Title: CHLRE_12g522450v5 (Uncharacterized protein) in Chlamydomonas reinhardtii

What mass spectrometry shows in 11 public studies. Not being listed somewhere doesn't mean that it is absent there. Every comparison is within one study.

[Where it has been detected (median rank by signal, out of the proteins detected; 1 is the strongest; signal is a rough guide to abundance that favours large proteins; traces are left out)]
* cultured cells	rank 930 of 2700 (10 studies, middle half 750 to 1300)

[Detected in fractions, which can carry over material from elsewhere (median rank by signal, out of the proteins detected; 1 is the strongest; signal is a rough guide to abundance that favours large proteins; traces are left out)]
* cultured cells, membranes	rank 510 of 1800 (1 study)

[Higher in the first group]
* very low CO2 (24 h) vs high CO2, in wild type, in Chlamydomonas reinhardtii CC-4349 cells grown photoautotrophically: 1.5x (n=6)